== Proteins near APEX2-SEC16A at ER exit sites in TECPR2-mutant human 293T cells ==

SEC16A is a large scaffold that marks ER exit sites and organises assembly of the COPII coat. APEX2 fused to SEC16A biotinylates nearby proteins in living cells, and these are compared with the labelling from APEX2 alone. The cells carry a CRISPR-made truncation in TECPR2, the gene mutated in hereditary sensory and autonomic neuropathy 9.

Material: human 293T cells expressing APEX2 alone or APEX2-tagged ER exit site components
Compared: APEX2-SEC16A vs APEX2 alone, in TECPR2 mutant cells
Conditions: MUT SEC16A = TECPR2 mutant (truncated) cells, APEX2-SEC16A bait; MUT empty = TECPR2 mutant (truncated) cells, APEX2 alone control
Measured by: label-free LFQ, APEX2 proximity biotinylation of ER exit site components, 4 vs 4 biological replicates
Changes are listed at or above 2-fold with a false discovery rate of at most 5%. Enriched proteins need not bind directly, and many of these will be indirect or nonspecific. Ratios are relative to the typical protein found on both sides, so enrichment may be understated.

Of 897 proteins tested, 268 were enriched.

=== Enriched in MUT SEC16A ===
{"symbol": "SEC16A", "fold": "11000-fold", "replicates agreeing": "4/4"}
{"symbol": "SEC31A", "fold": "84-fold", "replicates agreeing": "4/4"}
{"symbol": "MAP1B", "fold": "78-fold", "replicates agreeing": "4/4"}
{"symbol": "SEC23A", "fold": "78-fold", "replicates agreeing": "4/4"}
{"symbol": "USP9X", "fold": "75-fold", "replicates agreeing": "4/4"}
{"symbol": "SEC23B", "fold": "74-fold", "replicates agreeing": "4/4"}
{"symbol": "VCP", "fold": "53-fold", "replicates agreeing": "4/4"}
{"symbol": "ATXN2L", "fold": "45-fold", "replicates agreeing": "4/4"}
{"symbol": "ACTN4", "fold": "38-fold", "replicates agreeing": "4/4"}
{"symbol": "FLNB", "fold": "33-fold", "replicates agreeing": "4/4"}
{"symbol": "IRS2", "fold": "32-fold", "replicates agreeing": "4/4"}
{"symbol": "EIF3A", "fold": "31-fold", "replicates agreeing": "4/4"}
{"symbol": "EIF3C/EIF3CL", "fold": "31-fold", "replicates agreeing": "4/4"}
{"symbol": "UPF1", "fold": "30-fold", "replicates agreeing": "4/4"}
{"symbol": "SEC23IP", "fold": "27-fold", "replicates agreeing": "4/4"}
{"symbol": "PRRC2A", "fold": "22-fold", "replicates agreeing": "4/4"}
{"symbol": "CLTC", "fold": "21-fold", "replicates agreeing": "4/4"}
{"symbol": "RANBP2", "fold": "21-fold", "replicates agreeing": "4/4"}
{"symbol": "SPTAN1", "fold": "20-fold", "replicates agreeing": "4/4"}
{"symbol": "CKAP5", "fold": "20-fold", "replicates agreeing": "4/4"}
{"symbol": "AFDN", "fold": "19-fold", "replicates agreeing": "4/4"}
{"symbol": "IQGAP1", "fold": "19-fold", "replicates agreeing": "4/4"}
{"symbol": "PRRC2C", "fold": "19-fold", "replicates agreeing": "4/4"}
{"symbol": "SEC24B", "fold": "19-fold", "replicates agreeing": "4/4"}
{"symbol": "EPB41L2", "fold": "18-fold", "replicates agreeing": "4/4"}
{"symbol": "SEC24C", "fold": "17-fold", "replicates agreeing": "4/4"}
{"symbol": "DYNC1H1", "fold": "16-fold", "replicates agreeing": "4/4"}
{"symbol": "EEF1D", "fold": "15-fold", "replicates agreeing": "4/4"}
{"symbol": "HUWE1", "fold": "14-fold", "replicates agreeing": "4/4"}
{"symbol": "EIF3B", "fold": "14-fold", "replicates agreeing": "4/4"}
{"symbol": "EIF4G1", "fold": "14-fold", "replicates agreeing": "4/4"}
{"symbol": "ESYT1", "fold": "14-fold", "replicates agreeing": "4/4"}
{"symbol": "ANXA7", "fold": "13-fold", "replicates agreeing": "4/4"}
{"symbol": "SPTBN1", "fold": "13-fold", "replicates agreeing": "4/4"}
{"symbol": "EIF4G3", "fold": "13-fold", "replicates agreeing": "4/4"}
{"symbol": "BAG2", "fold": "12-fold", "replicates agreeing": "4/4"}
{"symbol": "UBAP2L", "fold": "12-fold", "replicates agreeing": "4/4"}
{"symbol": "USO1", "fold": "11-fold", "replicates agreeing": "4/4"}
{"symbol": "ANXA11", "fold": "11-fold", "replicates agreeing": "4/4"}
{"symbol": "SEC24A", "fold": "11-fold", "replicates agreeing": "4/4"}
{"symbol": "IRS4", "fold": "11-fold", "replicates agreeing": "4/4"}
{"symbol": "TLN1", "fold": "10-fold", "replicates agreeing": "4/4"}
{"symbol": "FAM120A", "fold": "10-fold", "replicates agreeing": "4/4"}
{"symbol": "EPB41L3", "fold": "9.7-fold", "replicates agreeing": "4/4"}
{"symbol": "FHL1", "fold": "9.3-fold", "replicates agreeing": "4/4"}
{"symbol": "CAPRIN1", "fold": "9.1-fold", "replicates agreeing": "4/4"}
{"symbol": "EIF3I", "fold": "9.1-fold", "replicates agreeing": "4/4"}
{"symbol": "IARS1", "fold": "8.9-fold", "replicates agreeing": "4/4"}
{"symbol": "EDC4", "fold": "8.8-fold", "replicates agreeing": "4/4"}
{"symbol": "EIF3E", "fold": "8.7-fold", "replicates agreeing": "4/4"}
{"symbol": "AIMP2", "fold": "8.6-fold", "replicates agreeing": "4/4"}
{"symbol": "CTNND1", "fold": "8.3-fold", "replicates agreeing": "4/4"}
{"symbol": "CNOT1", "fold": "7.9-fold", "replicates agreeing": "4/4"}
{"symbol": "FKBP4", "fold": "7.9-fold", "replicates agreeing": "4/4"}
{"symbol": "ST13/ST13P5/ST13P4", "fold": "7.9-fold", "replicates agreeing": "4/4"}
{"symbol": "GCN1", "fold": "7.5-fold", "replicates agreeing": "4/4"}
{"symbol": "ITPR3", "fold": "7.5-fold", "replicates agreeing": "4/4"}
{"symbol": "IPO5", "fold": "7.3-fold", "replicates agreeing": "4/4"}
{"symbol": "SPART", "fold": "7.2-fold", "replicates agreeing": "4/4"}
{"symbol": "FLNA", "fold": "7.1-fold", "replicates agreeing": "4/4"}
{"symbol": "CAD", "fold": "7-fold", "replicates agreeing": "4/4"}
{"symbol": "LIMA1", "fold": "6.9-fold", "replicates agreeing": "4/4"}
{"symbol": "SMC2", "fold": "6.9-fold", "replicates agreeing": "4/4"}
{"symbol": "CTTN", "fold": "6.9-fold", "replicates agreeing": "4/4"}
{"symbol": "RARS1", "fold": "6.8-fold", "replicates agreeing": "4/4"}
{"symbol": "PABPC4", "fold": "6.4-fold", "replicates agreeing": "4/4"}
{"symbol": "GOLGA2", "fold": "6.3-fold", "replicates agreeing": "4/4"}
{"symbol": "EPPK1", "fold": "6.3-fold", "replicates agreeing": "4/4"}
{"symbol": "DYNC1LI1", "fold": "6.2-fold", "replicates agreeing": "4/4"}
{"symbol": "TXLNA", "fold": "6.2-fold", "replicates agreeing": "4/4"}
{"symbol": "SMN1", "fold": "6-fold", "replicates agreeing": "4/4"}
{"symbol": "LARS1", "fold": "5.8-fold", "replicates agreeing": "4/4"}
{"symbol": "DDX1", "fold": "5.8-fold", "replicates agreeing": "4/4"}
{"symbol": "LSM12", "fold": "5.7-fold", "replicates agreeing": "4/4"}
{"symbol": "PAICS", "fold": "5.7-fold", "replicates agreeing": "4/4"}
{"symbol": "IMPDH2", "fold": "5.6-fold", "replicates agreeing": "4/4"}
{"symbol": "PSMC4", "fold": "5.5-fold", "replicates agreeing": "4/4"}
{"symbol": "SMC4", "fold": "5.5-fold", "replicates agreeing": "4/4"}
{"symbol": "CSDE1", "fold": "5.4-fold", "replicates agreeing": "4/4"}
{"symbol": "PRMT1", "fold": "5.4-fold", "replicates agreeing": "4/4"}
{"symbol": "QARS1", "fold": "5.2-fold", "replicates agreeing": "4/4"}
{"symbol": "GOLGB1", "fold": "5.2-fold", "replicates agreeing": "4/4"}
{"symbol": "CYFIP1", "fold": "5.1-fold", "replicates agreeing": "4/4"}
{"symbol": "NCAPH", "fold": "5.1-fold", "replicates agreeing": "4/4"}
{"symbol": "AGAP3", "fold": "5-fold", "replicates agreeing": "4/4"}
{"symbol": "SNX9", "fold": "5-fold", "replicates agreeing": "4/4"}
{"symbol": "MARS1", "fold": "4.9-fold", "replicates agreeing": "4/4"}
{"symbol": "FUBP3", "fold": "4.9-fold", "replicates agreeing": "4/4"}
{"symbol": "IPO7", "fold": "4.8-fold", "replicates agreeing": "4/4"}
{"symbol": "EIF3G", "fold": "4.7-fold", "replicates agreeing": "4/4"}
{"symbol": "EPRS1", "fold": "4.6-fold", "replicates agreeing": "4/4"}
{"symbol": "AIMP1", "fold": "4.6-fold", "replicates agreeing": "4/4"}
{"symbol": "MDN1", "fold": "4.6-fold", "replicates agreeing": "4/4"}
{"symbol": "RUVBL1", "fold": "4.6-fold", "replicates agreeing": "4/4"}
{"symbol": "PPP6R1", "fold": "4.4-fold", "replicates agreeing": "4/4"}
{"symbol": "DDX20", "fold": "4.3-fold", "replicates agreeing": "4/4"}
{"symbol": "FXR2", "fold": "4.3-fold", "replicates agreeing": "4/4"}
{"symbol": "LRRFIP1", "fold": "4.2-fold", "replicates agreeing": "4/4"}
{"symbol": "SEPTIN7", "fold": "4.2-fold", "replicates agreeing": "4/4"}
{"symbol": "PABPC1", "fold": "4.2-fold", "replicates agreeing": "4/4"}
{"symbol": "HSPA8", "fold": "4.2-fold", "replicates agreeing": "4/4"}
{"symbol": "RIF1", "fold": "4.1-fold", "replicates agreeing": "4/4"}
{"symbol": "ALDOA", "fold": "4.1-fold", "replicates agreeing": "4/4"}
{"symbol": "NUDT21", "fold": "4.1-fold", "replicates agreeing": "3/3"}
{"symbol": "EML4", "fold": "4-fold", "replicates agreeing": "4/4"}
{"symbol": "HCFC1", "fold": "3.9-fold", "replicates agreeing": "4/4"}
{"symbol": "DDB1", "fold": "3.9-fold", "replicates agreeing": "4/4"}
{"symbol": "YTHDF2", "fold": "3.9-fold", "replicates agreeing": "4/4"}
{"symbol": "RTN4", "fold": "3.8-fold", "replicates agreeing": "3/3"}
{"symbol": "PSMC1", "fold": "3.7-fold", "replicates agreeing": "4/4"}
{"symbol": "AHNAK", "fold": "3.6-fold", "replicates agreeing": "4/4"}
{"symbol": "XPO5", "fold": "3.6-fold", "replicates agreeing": "4/4"}
{"symbol": "MIA3", "fold": "3.6-fold", "replicates agreeing": "4/4"}
{"symbol": "TXLNG", "fold": "3.6-fold", "replicates agreeing": "4/4"}
{"symbol": "PFKP", "fold": "3.5-fold", "replicates agreeing": "4/4"}
{"symbol": "DNAJA2", "fold": "3.4-fold", "replicates agreeing": "4/4"}
{"symbol": "DNAJA1", "fold": "3.4-fold", "replicates agreeing": "4/4"}
{"symbol": "COPA", "fold": "3.4-fold", "replicates agreeing": "4/4"}
{"symbol": "LCP1", "fold": "3.4-fold", "replicates agreeing": "4/4"}
{"symbol": "CAND1", "fold": "3.3-fold", "replicates agreeing": "4/4"}
{"symbol": "TARS1", "fold": "3.3-fold", "replicates agreeing": "4/4"}
{"symbol": "TRIP12", "fold": "3.3-fold", "replicates agreeing": "4/4"}
{"symbol": "DIDO1", "fold": "3.3-fold", "replicates agreeing": "4/4"}
{"symbol": "TBC1D15", "fold": "3.3-fold", "replicates agreeing": "4/4"}
{"symbol": "YIPF5", "fold": "3.3-fold", "replicates agreeing": "4/4"}
{"symbol": "CORO1C", "fold": "3.2-fold", "replicates agreeing": "4/4"}
{"symbol": "TSG101", "fold": "3.2-fold", "replicates agreeing": "4/4"}
{"symbol": "PSMC3", "fold": "3.2-fold", "replicates agreeing": "4/4"}
{"symbol": "TTC1", "fold": "3.2-fold", "replicates agreeing": "4/4"}
{"symbol": "HSPA1B/HSPA1A", "fold": "3.2-fold", "replicates agreeing": "4/4"}
{"symbol": "SND1", "fold": "3.2-fold", "replicates agreeing": "4/4"}
{"symbol": "RTCB", "fold": "3.1-fold", "replicates agreeing": "4/4"}
{"symbol": "XPO1", "fold": "3.1-fold", "replicates agreeing": "4/4"}
{"symbol": "CACYBP", "fold": "3.1-fold", "replicates agreeing": "4/4"}
{"symbol": "FMR1", "fold": "3.1-fold", "replicates agreeing": "4/4"}
{"symbol": "KTN1", "fold": "3.1-fold", "replicates agreeing": "4/4"}
{"symbol": "RHBDD2", "fold": "3.1-fold", "replicates agreeing": "2/2"}
{"symbol": "SUGP2", "fold": "3.1-fold", "replicates agreeing": "4/4"}
{"symbol": "RABL6", "fold": "3.1-fold", "replicates agreeing": "4/4"}
{"symbol": "ACBD3", "fold": "3.1-fold", "replicates agreeing": "4/4"}
{"symbol": "MAP1S", "fold": "3-fold", "replicates agreeing": "4/4"}
{"symbol": "RPS6KA3", "fold": "3-fold", "replicates agreeing": "4/4"}
{"symbol": "YWHAE", "fold": "3-fold", "replicates agreeing": "4/4"}
{"symbol": "PDCD6IP", "fold": "2.9-fold", "replicates agreeing": "4/4"}
{"symbol": "PSMD2", "fold": "2.9-fold", "replicates agreeing": "4/4"}
{"symbol": "VARS1", "fold": "2.9-fold", "replicates agreeing": "4/4"}
{"symbol": "EIF2S1", "fold": "2.8-fold", "replicates agreeing": "4/4"}
{"symbol": "CSE1L", "fold": "2.8-fold", "replicates agreeing": "4/4"}
{"symbol": "SCAMP3", "fold": "2.8-fold", "replicates agreeing": "4/4"}
{"symbol": "RBM17", "fold": "2.8-fold", "replicates agreeing": "4/4"}
{"symbol": "PRMT5", "fold": "2.8-fold", "replicates agreeing": "4/4"}
{"symbol": "RAD50", "fold": "2.8-fold", "replicates agreeing": "4/4"}
{"symbol": "PSMC6", "fold": "2.7-fold", "replicates agreeing": "4/4"}
{"symbol": "AP2B1", "fold": "2.7-fold", "replicates agreeing": "4/4"}
{"symbol": "ADD1", "fold": "2.7-fold", "replicates agreeing": "4/4"}
{"symbol": "RTRAF", "fold": "2.7-fold", "replicates agreeing": "4/4"}
{"symbol": "CDKN2A", "fold": "2.7-fold", "replicates agreeing": "4/4"}
{"symbol": "CTPS1", "fold": "2.7-fold", "replicates agreeing": "4/4"}
{"symbol": "AARS1", "fold": "2.7-fold", "replicates agreeing": "4/4"}
{"symbol": "YWHAB", "fold": "2.7-fold", "replicates agreeing": "4/4"}
{"symbol": "MID1", "fold": "2.6-fold", "replicates agreeing": "4/4"}
{"symbol": "PPM1G", "fold": "2.6-fold", "replicates agreeing": "4/4"}
{"symbol": "YWHAZ", "fold": "2.6-fold", "replicates agreeing": "4/4"}
{"symbol": "GSPT1", "fold": "2.6-fold", "replicates agreeing": "4/4"}
{"symbol": "TNPO1", "fold": "2.5-fold", "replicates agreeing": "4/4"}
{"symbol": "FASN", "fold": "2.5-fold", "replicates agreeing": "4/4"}
{"symbol": "HDLBP", "fold": "2.5-fold", "replicates agreeing": "4/4"}
{"symbol": "ESYT2", "fold": "2.5-fold", "replicates agreeing": "4/4"}
{"symbol": "CNN3", "fold": "2.5-fold", "replicates agreeing": "4/4"}
{"symbol": "MAP4", "fold": "2.5-fold", "replicates agreeing": "4/4"}
{"symbol": "U2SURP", "fold": "2.4-fold", "replicates agreeing": "4/4"}
{"symbol": "SEPTIN2", "fold": "2.4-fold", "replicates agreeing": "4/4"}
{"symbol": "VPS35", "fold": "2.4-fold", "replicates agreeing": "4/4"}
{"symbol": "HSP90AA1", "fold": "2.4-fold", "replicates agreeing": "4/4"}
{"symbol": "EIF5B", "fold": "2.4-fold", "replicates agreeing": "4/4"}
{"symbol": "CHERP", "fold": "2.4-fold", "replicates agreeing": "4/4"}
{"symbol": "PSMC2", "fold": "2.4-fold", "replicates agreeing": "4/4"}
{"symbol": "NAMPT", "fold": "2.4-fold", "replicates agreeing": "4/4"}
{"symbol": "ISYNA1", "fold": "2.3-fold", "replicates agreeing": "4/4"}
{"symbol": "STIP1", "fold": "2.3-fold", "replicates agreeing": "4/4"}
{"symbol": "NUP153", "fold": "2.3-fold", "replicates agreeing": "4/4"}
{"symbol": "EFTUD2", "fold": "2.3-fold", "replicates agreeing": "4/4"}
{"symbol": "PYGL", "fold": "2.3-fold", "replicates agreeing": "4/4"}
{"symbol": "SUMO1", "fold": "2.2-fold", "replicates agreeing": "4/4"}
{"symbol": "DARS1", "fold": "2.2-fold", "replicates agreeing": "4/4"}
{"symbol": "NUP160", "fold": "2.2-fold", "replicates agreeing": "4/4"}
{"symbol": "AP3D1", "fold": "2.2-fold", "replicates agreeing": "4/4"}
{"symbol": "G3BP2", "fold": "2.1-fold", "replicates agreeing": "4/4"}
{"symbol": "TRIM28", "fold": "2.1-fold", "replicates agreeing": "4/4"}
{"symbol": "KRT8", "fold": "2.1-fold", "replicates agreeing": "4/4"}
{"symbol": "KCTD12", "fold": "2.1-fold", "replicates agreeing": "4/4"}
{"symbol": "PGAM5", "fold": "2.1-fold", "replicates agreeing": "4/4"}
{"symbol": "KPNA3", "fold": "2.1-fold", "replicates agreeing": "4/4"}
{"symbol": "PSMC5", "fold": "2.1-fold", "replicates agreeing": "4/4"}
{"symbol": "TRIP13", "fold": "2.1-fold", "replicates agreeing": "4/4"}
{"symbol": "PKP2", "fold": "2.1-fold", "replicates agreeing": "4/4"}
{"symbol": "SEPTIN9", "fold": "2.1-fold", "replicates agreeing": "4/4"}
{"symbol": "KPNB1", "fold": "2.1-fold", "replicates agreeing": "4/4"}
{"symbol": "SNRPD2", "fold": "2.1-fold", "replicates agreeing": "4/4"}
{"symbol": "DDX3X", "fold": "2.1-fold", "replicates agreeing": "4/4"}
{"symbol": "PAIP1", "fold": "2-fold", "replicates agreeing": "4/4"}
{"symbol": "LDHA", "fold": "2-fold", "replicates agreeing": "4/4"}
{"symbol": "UBAP2", "fold": "2-fold", "replicates agreeing": "4/4"}
{"symbol": "ZNF598", "fold": "2-fold", "replicates agreeing": "4/4"}

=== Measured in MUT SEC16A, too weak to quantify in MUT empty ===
{"gene name": "TFG", "replicates detected": "4/4"}
{"gene name": "AKAP12", "replicates detected": "4/4"}
{"gene name": "EIF3L", "replicates detected": "4/4"}
{"gene name": "HGS", "replicates detected": "4/4"}
{"gene name": "CEP170", "replicates detected": "4/4"}
{"gene name": "TJP2", "replicates detected": "4/4"}
{"gene name": "EZR", "replicates detected": "4/4"}
{"gene name": "GIT1", "replicates detected": "4/4"}
{"gene name": "SPAG9", "replicates detected": "4/4"}
{"gene name": "DIAPH1", "replicates detected": "4/4"}
{"gene name": "LASP1", "replicates detected": "4/4"}
{"gene name": "MAPRE1", "replicates detected": "4/4"}
{"gene name": "USP10", "replicates detected": "4/4"}
{"gene name": "GAPVD1", "replicates detected": "4/4"}
{"gene name": "AKAP13", "replicates detected": "4/4"}
{"gene name": "GOLGA3", "replicates detected": "4/4"}
{"gene name": "AKAP1", "replicates detected": "4/4"}
{"gene name": "SEC13", "replicates detected": "4/4"}
{"gene name": "KIF11", "replicates detected": "4/4"}
{"gene name": "UBR4", "replicates detected": "4/4"}
{"gene name": "PPP1R12A", "replicates detected": "4/4"}
{"gene name": "BIRC6", "replicates detected": "4/4"}
{"gene name": "WNK1", "replicates detected": "4/4"}
{"gene name": "SYNGR2", "replicates detected": "4/4"}
{"gene name": "STAM", "replicates detected": "4/4"}
{"gene name": "ZNRD2", "replicates detected": "4/4"}
{"gene name": "PRRC2B", "replicates detected": "4/4"}
{"gene name": "CLTA", "replicates detected": "4/4"}
{"gene name": "TNKS1BP1", "replicates detected": "4/4"}
{"gene name": "EPS15L1", "replicates detected": "4/4"}
{"gene name": "ZYX", "replicates detected": "4/4"}
{"gene name": "HECTD1", "replicates detected": "4/4"}
{"gene name": "KLC1", "replicates detected": "4/4"}
{"gene name": "CRYBG1", "replicates detected": "4/4"}
{"gene name": "ANK3", "replicates detected": "4/4"}
{"gene name": "ACTN1", "replicates detected": "4/4"}
{"gene name": "STAU1", "replicates detected": "4/4"}
{"gene name": "CD2AP", "replicates detected": "4/4"}
{"gene name": "EEA1", "replicates detected": "4/4"}
{"gene name": "DSG2", "replicates detected": "4/4"}
{"gene name": "YWHAG", "replicates detected": "4/4"}
{"gene name": "SHTN1", "replicates detected": "4/4"}
{"gene name": "PTPN23", "replicates detected": "4/4"}
{"gene name": "CCDC6", "replicates detected": "4/4"}
{"gene name": "MYCBP2", "replicates detected": "4/4"}
{"gene name": "MIA2", "replicates detected": "4/4"}
{"gene name": "CAMK2D", "replicates detected": "4/4"}
{"gene name": "CLASP2", "replicates detected": "4/4"}
{"gene name": "FAM98A", "replicates detected": "4/4"}
{"gene name": "TTK", "replicates detected": "4/4"}
{"gene name": "CC2D1A", "replicates detected": "4/4"}
{"gene name": "GOLGA5", "replicates detected": "4/4"}
{"gene name": "UBE2O", "replicates detected": "4/4"}
{"gene name": "USP47", "replicates detected": "4/4"}
{"gene name": "LRBA", "replicates detected": "4/4"}
{"gene name": "ANXA6", "replicates detected": "4/4"}
{"gene name": "AIP", "replicates detected": "4/4"}
{"gene name": "ALDOC", "replicates detected": "4/4"}
{"gene name": "CAST", "replicates detected": "4/4"}
{"gene name": "GIGYF2", "replicates detected": "4/4"}
{"gene name": "ROCK2", "replicates detected": "4/4"}
{"gene name": "POLR2A", "replicates detected": "4/4"}
{"gene name": "RELA", "replicates detected": "4/4"}
{"gene name": "DHX36", "replicates detected": "4/4"}

Besides the bait itself, the inner and outer COPII coat subunits SEC23A, SEC23B, SEC24B, SEC24C and SEC31A rank near the top, together with SEC23IP and TFG. Many cytoskeletal and translation-related proteins also appear, as expected from a labelling radius that reaches the surrounding cytoplasm.